# krt78.3 Keratin 78, gene 4 in Xenopus tropicalis

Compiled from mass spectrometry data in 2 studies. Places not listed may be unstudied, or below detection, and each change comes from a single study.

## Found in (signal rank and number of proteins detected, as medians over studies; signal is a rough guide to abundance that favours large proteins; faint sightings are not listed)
toe tip  #600 of 2300 (1 study)
toe tip with claw  #940 of 2100 (1 study)
back skin  #970 of 2100 (1 study)

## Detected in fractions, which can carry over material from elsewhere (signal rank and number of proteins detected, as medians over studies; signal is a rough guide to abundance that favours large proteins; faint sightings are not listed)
skin, stratum corneum  #14 of 1200 (1 study)

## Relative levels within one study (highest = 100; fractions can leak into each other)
toe tip 100, toe tip with claw 51, back skin 37

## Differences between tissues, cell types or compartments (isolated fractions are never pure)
clawless outer toe tips vs back skin [Xenopus tropicalis]: 2.4-fold higher (n=3)